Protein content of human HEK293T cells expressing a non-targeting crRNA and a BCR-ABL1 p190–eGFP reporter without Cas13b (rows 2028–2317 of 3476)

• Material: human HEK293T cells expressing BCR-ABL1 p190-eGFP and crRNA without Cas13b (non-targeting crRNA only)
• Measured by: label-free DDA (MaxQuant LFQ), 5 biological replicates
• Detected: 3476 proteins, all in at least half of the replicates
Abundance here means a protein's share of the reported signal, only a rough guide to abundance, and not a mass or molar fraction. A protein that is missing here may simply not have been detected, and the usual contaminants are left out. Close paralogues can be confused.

| rank | symbol | name | abundance (ppm) | found in |
| --- | --- | --- | --- | --- |
| 2028 | GNL2 | Nucleolar GTP-binding protein 2 | 51 | 5/5 |
| 2029 | HSPE1-MOB4 | 10 kDa heat shock protein, mitochondrial | 51 | 5/5 |
| 2030 | SPART | Spartin | 51 | 5/5 |
| 2031 | ABCB7 | Iron-sulfur clusters transporter ABCB7, mitochondrial | 51 | 5/5 |
| 2032 | CD2BP2 | CD2 antigen cytoplasmic tail-binding protein 2 | 51 | 5/5 |
| 2033 | TRAF3IP1 | TRAF3-interacting protein 1 | 51 | 4/5 |
| 2034 | AP2B1 | AP-2 complex subunit beta | 51 | 5/5 |
| 2035 | ACAA2 | 3-ketoacyl-CoA thiolase, mitochondrial | 51 | 5/5 |
| 2036 | C8orf33 | UPF0488 protein C8orf33 | 50 | 5/5 |
| 2037 | CTSC | Dipeptidyl peptidase 1 | 50 | 5/5 |
| 2038 | ENO2 | Gamma-enolase | 50 | 5/5 |
| 2039 | STAT1 | Signal transducer and activator of transcription 1-alpha/beta | 50 | 5/5 |
| 2040 | ISOC2 | Isochorismatase domain-containing protein 2 | 50 | 5/5 |
| 2041 | DHX36 | ATP-dependent DNA/RNA helicase DHX36 | 50 | 5/5 |
| 2042 | MTFP1 | Mitochondrial fission process protein 1 | 50 | 4/5 |
| 2043 | WDR6 | tRNA (34-2'-O)-methyltransferase regulator WDR6 | 50 | 5/5 |
| 2044 | ATAD3B | ATPase family AAA domain-containing protein 3B | 50 | 5/5 |
| 2045 | SREK1 | Splicing regulatory glutamic acid and lysine rich protein 1 | 50 | 5/5 |
| 2046 | GFUS | GDP-L-fucose synthase | 50 | 5/5 |
| 2047 | DR1 | Protein Dr1 | 50 | 5/5 |
| 2048 | CLPP | ATP-dependent Clp protease proteolytic subunit, mitochondrial | 50 | 5/5 |
| 2049 | PRPF38B | Pre-mRNA-splicing factor 38B | 50 | 5/5 |
| 2050 | DRG2 | Developmentally-regulated GTP-binding protein 2 | 50 | 5/5 |
| 2051 | WDR4 | tRNA (guanine-N(7)-)-methyltransferase non-catalytic subunit WDR4 | 50 | 5/5 |
| 2052 | CLPX | ATP-dependent clpX-like chaperone, mitochondrial | 50 | 5/5 |
| 2053 | COQ8A | Atypical kinase COQ8A, mitochondrial | 50 | 5/5 |
| 2054 | CHD1L | Chromodomain-helicase-DNA-binding protein 1-like | 50 | 5/5 |
| 2055 | MRPL47 | Large ribosomal subunit protein uL29m | 50 | 5/5 |
| 2056 | MBNL1 | Muscleblind-like protein 1 | 50 | 5/5 |
| 2057 | DBI | Acyl-CoA-binding protein | 50 | 5/5 |
| 2058 | CAMK2D | Calcium/calmodulin-dependent protein kinase type II subunit delta | 50 | 5/5 |
| 2059 | PYCR3 | Pyrroline-5-carboxylate reductase 3 | 50 | 5/5 |
| 2060 | SUMF2 | Inactive C-alpha-formylglycine-generating enzyme 2 | 50 | 5/5 |
| 2061 | SYNGR2 | Synaptogyrin-2 | 50 | 5/5 |
| 2062 | METTL3 | N(6)-adenosine-methyltransferase catalytic subunit METTL3 | 50 | 5/5 |
| 2063 | GCSH | Glycine cleavage system H protein, mitochondrial | 49 | 5/5 |
| 2064 | UPF3B | Regulator of nonsense transcripts 3B | 49 | 5/5 |
| 2065 | RAB3D | Ras-related protein Rab-3D | 49 | 5/5 |
| 2066 | ILK | Scaffold protein ILK | 49 | 5/5 |
| 2067 | TBL1XR1 | F-box-like/WD repeat-containing protein TBL1XR1 | 49 | 5/5 |
| 2068 | MPHOSPH8 | M-phase phosphoprotein 8 | 49 | 5/5 |
| 2069 | AFG3L2 | Mitochondrial inner membrane m-AAA protease component AFG3L2 | 49 | 5/5 |
| 2070 | NUP35 | Nucleoporin NUP35 | 49 | 5/5 |
| 2071 | ALDH3A2 | Aldehyde dehydrogenase family 3 member A2 | 49 | 5/5 |
| 2072 | DDX23 | Probable ATP-dependent RNA helicase DDX23 | 49 | 5/5 |
| 2073 | SMYD3 | Histone-lysine N-methyltransferase SMYD3 | 49 | 4/5 |
| 2074 | GATAD2A | Transcriptional repressor p66-alpha | 49 | 5/5 |
| 2075 | SEC62 | Translocation protein SEC62 | 49 | 4/5 |
| 2076 | GLB1 | Beta-galactosidase | 49 | 5/5 |
| 2077 | RPIA | Ribose-5-phosphate isomerase | 49 | 5/5 |
| 2078 | NRDC | Nardilysin | 49 | 5/5 |
| 2079 | CBFB | Core-binding factor subunit beta | 49 | 5/5 |
| 2080 | ECI2 | Enoyl-CoA delta isomerase 2 | 49 | 5/5 |
| 2081 | ARL2 | ADP-ribosylation factor-like protein 2 | 49 | 5/5 |
| 2082 | MRPL16 | Large ribosomal subunit protein uL16m | 49 | 5/5 |
| 2083 | TFCP2 | Alpha-globin transcription factor CP2 | 48 | 5/5 |
| 2084 | MOV10 | Helicase MOV-10 | 48 | 5/5 |
| 2085 | PLCG1 | 1-phosphatidylinositol 4,5-bisphosphate phosphodiesterase gamma-1 | 48 | 5/5 |
| 2086 | EIF2D | Eukaryotic translation initiation factor 2D | 48 | 5/5 |
| 2087 | NDRG3 | Protein NDRG3 | 48 | 5/5 |
| 2088 | CDK7 | Cyclin-dependent kinase 7 | 48 | 5/5 |
| 2089 | IFT25 | Intraflagellar transport protein 25 homolog | 48 | 5/5 |
| 2090 | SMARCD1 | SWI/SNF-related matrix-associated actin-dependent regulator of chromatin subfamily D member 1 | 48 | 5/5 |
| 2091 | RABGAP1L | Rab GTPase-activating protein 1-like | 48 | 4/5 |
| 2092 | GIPC1 | PDZ domain-containing protein GIPC1 | 48 | 5/5 |
| 2093 | MRPS11 | Small ribosomal subunit protein uS11m | 48 | 5/5 |
| 2094 | GPATCH4 | G patch domain-containing protein 4 | 48 | 5/5 |
| 2095 | NOL7 | U3 small nucleolar RNA-associated protein NOL7 | 48 | 5/5 |
| 2096 | UBE2A | Ubiquitin-conjugating enzyme E2 A | 48 | 5/5 |
| 2097 | TPD52 | Tumor protein D52 | 48 | 4/5 |
| 2098 | PRRC1 | Protein PRRC1 | 48 | 5/5 |
| 2099 | MRPL46 | Large ribosomal subunit protein mL46 | 48 | 5/5 |
| 2100 | USP9X | Ubiquitin carboxyl-terminal hydrolase 9X | 48 | 5/5 |
| 2101 | SMARCB1 | SWI/SNF-related matrix-associated actin-dependent regulator of chromatin subfamily B member 1 | 48 | 5/5 |
| 2102 | CARS2 | Probable cysteine--tRNA ligase, mitochondrial | 48 | 5/5 |
| 2103 | METTL5 | rRNA N(6)-adenosine-methyltransferase METTL5 | 48 | 5/5 |
| 2104 | APPL1 | DCC-interacting protein 13-alpha | 48 | 5/5 |
| 2105 | GNL1 | Guanine nucleotide-binding protein-like 1 | 48 | 5/5 |
| 2106 | NUP88 | Nuclear pore complex protein Nup88 | 48 | 5/5 |
| 2107 | NUFIP2 | FMR1-interacting protein NUFIP2 | 48 | 5/5 |
| 2108 | RBM34 | RNA-binding protein 34 | 47 | 5/5 |
| 2109 | MRPS25 | Small ribosomal subunit protein mS25 | 47 | 5/5 |
| 2110 | RPP30 | Ribonuclease P protein subunit p30 | 47 | 5/5 |
| 2111 | MIS18A | Protein Mis18-alpha | 47 | 5/5 |
| 2112 | GATAD2B | Transcriptional repressor p66-beta | 47 | 5/5 |
| 2113 | RBM17 | Splicing factor 45 | 47 | 5/5 |
| 2114 | EIF2B4 | Translation initiation factor eIF2B subunit delta | 47 | 5/5 |
| 2115 | NARS2 | Asparaginyl-tRNA synthetase | 47 | 5/5 |
| 2116 | HCCS | Holocytochrome c-type synthase | 47 | 5/5 |
| 2117 | ARMC1 | Armadillo repeat-containing protein 1 | 47 | 5/5 |
| 2118 | CGGBP1 | CGG triplet repeat-binding protein 1 | 47 | 5/5 |
| 2119 | SLC25A12 | Electrogenic aspartate/glutamate antiporter SLC25A12, mitochondrial | 47 | 5/5 |
| 2120 | CDC73 | Parafibromin | 47 | 5/5 |
| 2121 | ELP2 | Elongator complex protein 2 | 47 | 5/5 |
| 2122 | AHCTF1 | Protein ELYS | 47 | 5/5 |
| 2123 | LIN28B | Protein lin-28 homolog B | 47 | 5/5 |
| 2124 | CALD1 | Caldesmon | 47 | 5/5 |
| 2125 | SYPL1 | Synaptophysin-like protein 1 | 47 | 5/5 |
| 2126 | DUSP9 | Dual specificity protein phosphatase 9 | 47 | 5/5 |
| 2127 | PLOD2 | Procollagen-lysine,2-oxoglutarate 5-dioxygenase 2 | 47 | 5/5 |
| 2128 | MBD3 | Methyl-CpG-binding domain protein 3 | 47 | 5/5 |
| 2129 | CDC27 | Cell division cycle protein 27 homolog | 47 | 5/5 |
| 2130 | POLD2 | DNA polymerase delta subunit 2 | 47 | 5/5 |
| 2131 | TIMELESS | Protein timeless homolog | 47 | 5/5 |
| 2132 | GOLT1B | Vesicle transport protein GOT1B | 47 | 5/5 |
| 2133 | GOLGB1 | Golgin subfamily B member 1 | 47 | 5/5 |
| 2134 | POLR2K | DNA-directed RNA polymerases I, II, and III subunit RPABC4 | 47 | 5/5 |
| 2135 | IMPDH1 | Inosine-5'-monophosphate dehydrogenase 1 | 47 | 5/5 |
| 2136 | AAAS | Aladin | 46 | 5/5 |
| 2137 | RNASEH2A | Ribonuclease H2 subunit A | 46 | 5/5 |
| 2138 | BRD4 | Bromodomain-containing protein 4 | 46 | 5/5 |
| 2139 | EXOSC8 | Exosome complex component RRP43 | 46 | 5/5 |
| 2140 | CMTR1 | Cap-specific mRNA (nucleoside-2'-O-)-methyltransferase 1 | 46 | 5/5 |
| 2141 | OPA1 | Dynamin-like GTPase OPA1, mitochondrial | 46 | 5/5 |
| 2142 | AQR | RNA helicase aquarius | 46 | 5/5 |
| 2143 | SLC44A1 | Choline transporter-like protein 1 | 46 | 4/5 |
| 2144 | MRPL19 | Large ribosomal subunit protein bL19m | 46 | 5/5 |
| 2145 | TMEM11 | Transmembrane protein 11, mitochondrial | 46 | 5/5 |
| 2146 | PEF1 | Peflin | 46 | 5/5 |
| 2147 | SLK | STE20-like serine/threonine-protein kinase | 46 | 5/5 |
| 2148 | DCAF13 | DDB1- and CUL4-associated factor 13 | 46 | 5/5 |
| 2149 | OSGEP | tRNA N6-adenosine threonylcarbamoyltransferase | 46 | 5/5 |
| 2150 | MRPL38 | Large ribosomal subunit protein mL38 | 46 | 5/5 |
| 2151 | ANK3 | Ankyrin-3 | 46 | 5/5 |
| 2152 | PRRC2C | Protein PRRC2C | 46 | 5/5 |
| 2153 | GUK1 | Guanylate kinase | 46 | 5/5 |
| 2154 | ZMPSTE24 | CAAX prenyl protease 1 homolog | 46 | 5/5 |
| 2155 | SMARCE1 | SWI/SNF-related matrix-associated actin-dependent regulator of chromatin subfamily E member 1 | 46 | 5/5 |
| 2156 | GTF3C3 | General transcription factor 3C polypeptide 3 | 46 | 5/5 |
| 2157 | HLTF | Helicase-like transcription factor | 46 | 5/5 |
| 2158 | GTF3C4 | General transcription factor 3C polypeptide 4 | 46 | 5/5 |
| 2159 | PFKP | ATP-dependent 6-phosphofructokinase, platelet type | 46 | 5/5 |
| 2160 | HIBCH | 3-hydroxyisobutyryl-CoA hydrolase, mitochondrial | 46 | 5/5 |
| 2161 | SLC25A24 | Mitochondrial adenyl nucleotide antiporter SLC25A24 | 46 | 5/5 |
| 2162 | NUP62 | Nuclear pore glycoprotein p62 | 46 | 5/5 |
| 2163 | SMNDC1 | Survival of motor neuron-related-splicing factor 30 | 46 | 5/5 |
| 2164 | PDLIM5 | PDZ and LIM domain protein 5 | 46 | 5/5 |
| 2165 | FLOT1 | Flotillin-1 | 46 | 5/5 |
| 2166 | FAHD2A/FAHD2B | Oxaloacetate tautomerase FAHD2A, mitochondrial | 46 | 5/5 |
| 2167 | TRIR | Telomerase RNA component interacting RNase | 46 | 5/5 |
| 2168 | AKT2 | RAC-beta serine/threonine-protein kinase | 46 | 5/5 |
| 2169 | SLC38A2 | Sodium-coupled neutral amino acid symporter 2 | 46 | 5/5 |
| 2170 | ZC3HAV1L | Zinc finger CCCH-type antiviral protein 1-like | 46 | 5/5 |
| 2171 | PPP4R3A | Serine/threonine-protein phosphatase 4 regulatory subunit 3A | 45 | 5/5 |
| 2172 | DHRS7 | Dehydrogenase/reductase SDR family member 7 | 45 | 5/5 |
| 2173 | QNG1 | Queuosine 5'-phosphate N-glycosylase/hydrolase | 45 | 5/5 |
| 2174 | KDM3B | Lysine-specific demethylase 3B | 45 | 5/5 |
| 2175 | PITHD1 | PITH domain-containing protein 1 | 45 | 5/5 |
| 2176 | PLOD1 | Procollagen-lysine,2-oxoglutarate 5-dioxygenase 1 | 45 | 5/5 |
| 2177 | SMARCAD1 | SWI/SNF-related matrix-associated actin-dependent regulator of chromatin subfamily A containing DEAD/H box 1 | 45 | 5/5 |
| 2178 | BDH2 | Dehydrogenase/reductase SDR family member 6 | 45 | 5/5 |
| 2179 | L2HGDH | L-2-hydroxyglutarate dehydrogenase, mitochondrial | 45 | 5/5 |
| 2180 | SUPT6H | Transcription elongation factor SPT6 | 45 | 5/5 |
| 2181 | NDUFA11 | NADH dehydrogenase [ubiquinone] 1 alpha subcomplex subunit 11 | 45 | 5/5 |
| 2182 | RFK | Riboflavin kinase | 45 | 5/5 |
| 2183 | RBM22 | Pre-mRNA-splicing factor RBM22 | 45 | 5/5 |
| 2184 | FLOT2 | Flotillin-2 | 45 | 5/5 |
| 2185 | PLS1 | Plastin-1 | 45 | 5/5 |
| 2186 | NHERF1 | Na(+)/H(+) exchange regulatory cofactor NHE-RF1 | 45 | 5/5 |
| 2187 | PDHX | Pyruvate dehydrogenase protein X component, mitochondrial | 45 | 5/5 |
| 2188 | GEMIN2 | Gem-associated protein 2 | 45 | 5/5 |
| 2189 | TKFC | Triokinase/FMN cyclase | 45 | 5/5 |
| 2190 | YME1L1 | ATP-dependent zinc metalloprotease YME1L1 | 45 | 5/5 |
| 2191 | M6PR | Cation-dependent mannose-6-phosphate receptor | 45 | 4/5 |
| 2192 | DCAF16 | DDB1- and CUL4-associated factor 16 | 45 | 5/5 |
| 2193 | SHPK | Sedoheptulokinase | 45 | 5/5 |
| 2194 | HNRNPLL | Heterogeneous nuclear ribonucleoprotein L-like | 45 | 5/5 |
| 2195 | MAP1B | Microtubule-associated protein 1B | 45 | 5/5 |
| 2196 | SART1 | U4/U6.U5 tri-snRNP-associated protein 1 | 44 | 5/5 |
| 2197 | MRPL14 | Large ribosomal subunit protein uL14m | 44 | 5/5 |
| 2198 | RAB5A | Ras-related protein Rab-5A | 44 | 5/5 |
| 2199 | DNAJB6 | DnaJ homolog subfamily B member 6 | 44 | 5/5 |
| 2200 | VAMP7 | Vesicle-associated membrane protein 7 | 44 | 5/5 |
| 2201 | DNAJC2 | DnaJ homolog subfamily C member 2 | 44 | 5/5 |
| 2202 | MID1 | E3 ubiquitin-protein ligase Midline-1 | 44 | 5/5 |
| 2203 | MPG | DNA-3-methyladenine glycosylase | 44 | 5/5 |
| 2204 | HDDC2 | 5'-deoxynucleotidase HDDC2 | 44 | 5/5 |
| 2205 | NELFB | Negative elongation factor B | 44 | 5/5 |
| 2206 | LRRC41 | Leucine-rich repeat-containing protein 41 | 44 | 5/5 |
| 2207 | TSG101 | Tumor susceptibility gene 101 protein | 44 | 5/5 |
| 2208 | MMTAG2 | Multiple myeloma tumor-associated protein 2 | 44 | 5/5 |
| 2209 | UFD1 | Ubiquitin recognition factor in ER-associated degradation protein 1 | 44 | 5/5 |
| 2210 | PGLS | 6-phosphogluconolactonase | 44 | 5/5 |
| 2211 | PUM1 | Pumilio homolog 1 | 44 | 5/5 |
| 2212 | TBC1D15 | TBC1 domain family member 15 | 44 | 5/5 |
| 2213 | NUP50 | Nuclear pore complex protein Nup50 | 44 | 5/5 |
| 2214 | GSN | Gelsolin | 44 | 5/5 |
| 2215 | DNAJC10 | DnaJ homolog subfamily C member 10 | 44 | 5/5 |
| 2216 | ARF6 | ADP-ribosylation factor 6 | 44 | 5/5 |
| 2217 | RAD50 | DNA repair protein RAD50 | 44 | 5/5 |
| 2218 | NDUFS6 | NADH dehydrogenase [ubiquinone] iron-sulfur protein 6, mitochondrial | 44 | 5/5 |
| 2219 | C11orf98 | Uncharacterized protein C11orf98 | 44 | 5/5 |
| 2220 | PDS5A | Sister chromatid cohesion protein PDS5 homolog A | 44 | 5/5 |
| 2221 | POLR1D | DNA-directed RNA polymerases I and III subunit RPAC2 | 44 | 5/5 |
| 2222 | NOP9 | Nucleolar protein 9 | 44 | 5/5 |
| 2223 | NAA25 | N-alpha-acetyltransferase 25, NatB auxiliary subunit | 44 | 5/5 |
| 2224 | RAB4A | Ras-related protein Rab-4A | 44 | 4/5 |
| 2225 | CRTAP | Cartilage-associated protein | 44 | 5/5 |
| 2226 | PREPL | Prolyl endopeptidase-like | 44 | 5/5 |
| 2227 | NUDT11/NUDT10 | Diphosphoinositol polyphosphate phosphohydrolase 3-beta | 44 | 4/5 |
| 2228 | CCDC43 | Coiled-coil domain-containing protein 43 | 43 | 5/5 |
| 2229 | IST1 | IST1 homolog | 43 | 5/5 |
| 2230 | SMC6 | Structural maintenance of chromosomes protein 6 | 43 | 5/5 |
| 2231 | DBNL | Drebrin-like protein | 43 | 5/5 |
| 2232 | UGDH | UDP-glucose 6-dehydrogenase | 43 | 5/5 |
| 2233 | MGME1 | Mitochondrial genome maintenance exonuclease 1 | 43 | 5/5 |
| 2234 | SEPTIN6 | Septin-6 | 43 | 5/5 |
| 2235 | RIC8A | Chaperone Ric-8A | 43 | 5/5 |
| 2236 | IKBIP | Inhibitor of nuclear factor kappa-B kinase-interacting protein | 43 | 5/5 |
| 2237 | PCYT1A | Choline-phosphate cytidylyltransferase A | 43 | 5/5 |
| 2238 | VPS52 | Vacuolar protein sorting-associated protein 52 homolog | 43 | 5/5 |
| 2239 | YEATS2 | YEATS domain-containing protein 2 | 43 | 4/5 |
| 2240 | CHMP2B | Charged multivesicular body protein 2b | 43 | 5/5 |
| 2241 | ZC3H14 | Zinc finger CCCH domain-containing protein 14 | 43 | 5/5 |
| 2242 | PUS1 | Pseudouridylate synthase 1 homolog | 43 | 5/5 |
| 2243 | PBDC1 | Protein PBDC1 | 43 | 5/5 |
| 2244 | ASF1B | Histone chaperone ASF1B | 43 | 5/5 |
| 2245 | MMAB | Corrinoid adenosyltransferase MMAB | 43 | 5/5 |
| 2246 | TRIP6 | Thyroid receptor-interacting protein 6 | 43 | 5/5 |
| 2247 | RAP2C/RAP2A | Ras-related protein Rap-2c | 43 | 5/5 |
| 2248 | MRPL10 | Large ribosomal subunit protein uL10m | 43 | 5/5 |
| 2249 | AGFG1 | Arf-GAP domain and FG repeat-containing protein 1 | 43 | 5/5 |
| 2250 | DBR1 | Lariat debranching enzyme | 43 | 5/5 |
| 2251 | NHEJ1 | Non-homologous end-joining factor 1 | 43 | 4/5 |
| 2252 | ZNF512 | Zinc finger protein 512 | 43 | 5/5 |
| 2253 | LSS | Lanosterol synthase | 42 | 5/5 |
| 2254 | UBE2C | Ubiquitin-conjugating enzyme E2 C | 42 | 5/5 |
| 2255 | FBXO22 | F-box only protein 22 | 42 | 5/5 |
| 2256 | RPAP3 | RNA polymerase II-associated protein 3 | 42 | 5/5 |
| 2257 | SSU72 | RNA polymerase II subunit A C-terminal domain phosphatase SSU72 | 42 | 5/5 |
| 2258 | LACTB2 | Endoribonuclease LACTB2 | 42 | 5/5 |
| 2259 | MYO1B | Unconventional myosin-Ib | 42 | 5/5 |
| 2260 | GBE1 | 1,4-alpha-glucan-branching enzyme | 42 | 5/5 |
| 2261 | NUDT16L1 | Tudor-interacting repair regulator protein | 42 | 5/5 |
| 2262 | STX18 | Syntaxin-18 | 42 | 5/5 |
| 2263 | ILVBL | 2-hydroxyacyl-CoA lyase 2 | 42 | 5/5 |
| 2264 | CWF19L1 | CWF19-like protein 1 | 42 | 5/5 |
| 2265 | TRAPPC3 | Trafficking protein particle complex subunit 3 | 42 | 5/5 |
| 2266 | STAMBP | STAM-binding protein | 42 | 5/5 |
| 2267 | PPP2R1B | Serine/threonine-protein phosphatase 2A 65 kDa regulatory subunit A beta isoform | 42 | 5/5 |
| 2268 | MRPL40 | Large ribosomal subunit protein mL40 | 42 | 5/5 |
| 2269 | ENSA | Alpha-endosulfine | 42 | 5/5 |
| 2270 | NUP107 | Nuclear pore complex protein Nup107 | 42 | 5/5 |
| 2271 | MRPL55 | Large ribosomal subunit protein mL55 | 42 | 5/5 |
| 2272 | SHMT1 | Serine hydroxymethyltransferase, cytosolic | 42 | 5/5 |
| 2273 | ANAPC5 | Anaphase-promoting complex subunit 5 | 42 | 5/5 |
| 2274 | NDUFB7 | NADH dehydrogenase [ubiquinone] 1 beta subcomplex subunit 7 | 42 | 5/5 |
| 2275 | YRDC | Threonylcarbamoyl-AMP synthase | 42 | 5/5 |
| 2276 | GIGYF2 | GRB10-interacting GYF protein 2 | 42 | 5/5 |
| 2277 | DOCK7 | Dedicator of cytokinesis protein 7 | 42 | 5/5 |
| 2278 | SNAP29 | Synaptosomal-associated protein 29 | 42 | 5/5 |
| 2279 | MLF2 | Myeloid leukemia factor 2 | 42 | 5/5 |
| 2280 | COPS7A | COP9 signalosome complex subunit 7a | 42 | 5/5 |
| 2281 | DNAAF10 | Dynein axonemal assembly factor 10 | 42 | 5/5 |
| 2282 | NUDT19 | Acyl-coenzyme A diphosphatase NUDT19 | 42 | 5/5 |
| 2283 | CDC42BPB | Serine/threonine-protein kinase MRCK beta | 42 | 4/5 |
| 2284 | UTP11 | Probable U3 small nucleolar RNA-associated protein 11 | 42 | 5/5 |
| 2285 | NUP58 | Nucleoporin p58/p45 | 42 | 5/5 |
| 2286 | SFXN4 | Sideroflexin-4 | 42 | 5/5 |
| 2287 | NDC1 | Nucleoporin NDC1 | 42 | 5/5 |
| 2288 | UQCC1 | Ubiquinol-cytochrome c reductase complex assembly factor 1 | 41 | 5/5 |
| 2289 | CNPY3 | Protein canopy homolog 3 | 41 | 5/5 |
| 2290 | PTPN1 | Tyrosine-protein phosphatase non-receptor type 1 | 41 | 5/5 |
| 2291 | PRXL2A | Peroxiredoxin-like 2A | 41 | 5/5 |
| 2292 | FLNC | Filamin-C | 41 | 5/5 |
| 2293 | ZYX | Zyxin | 41 | 5/5 |
| 2294 | PRIM1 | DNA primase small subunit | 41 | 5/5 |
| 2295 | PALS2 | Protein PALS2 | 41 | 5/5 |
| 2296 | RCL1 | RNA 3'-terminal phosphate cyclase-like protein | 41 | 5/5 |
| 2297 | GPX4 | Phospholipid hydroperoxide glutathione peroxidase GPX4 | 41 | 5/5 |
| 2298 | COIL | Coilin | 41 | 5/5 |
| 2299 | FLII | Protein flightless-1 homolog | 41 | 5/5 |
| 2300 | UTP3 | Something about silencing protein 10 | 41 | 5/5 |
| 2301 | HMGA2 | High mobility group protein HMGI-C | 41 | 5/5 |
| 2302 | TRIP12 | E3 ubiquitin-protein ligase TRIP12 | 41 | 5/5 |
| 2303 | CLTB | Clathrin light chain B | 41 | 5/5 |
| 2304 | TP53RK | EKC/KEOPS complex subunit TP53RK | 41 | 5/5 |
| 2305 | ASPH | Aspartyl/asparaginyl beta-hydroxylase | 41 | 5/5 |
| 2306 | TBL2 | Transducin beta-like protein 2 | 41 | 5/5 |
| 2307 | APIP | Methylthioribulose-1-phosphate dehydratase | 41 | 4/5 |
| 2308 | CHAF1B | Chromatin assembly factor 1 subunit B | 41 | 5/5 |
| 2309 | PRCC | Proline-rich protein PRCC | 41 | 5/5 |
| 2310 | PAK1IP1 | p21-activated protein kinase-interacting protein 1 | 41 | 5/5 |
| 2311 | HEATR3 | HEAT repeat-containing protein 3 | 41 | 5/5 |
| 2312 | TFB1M | Dimethyladenosine transferase 1, mitochondrial | 41 | 5/5 |
| 2313 | MSMO1 | Methylsterol monooxygenase 1 | 41 | 5/5 |
| 2314 | IBA57 | Iron-sulfur cluster assembly factor IBA57, mitochondrial | 41 | 5/5 |
| 2315 | MRPS10 | Small ribosomal subunit protein uS10m | 41 | 5/5 |
| 2316 | UTP25 | U3 small nucleolar RNA-associated protein 25 homolog | 41 | 5/5 |
| 2317 | FOXK1 | Forkhead box protein K1 | 41 | 5/5 |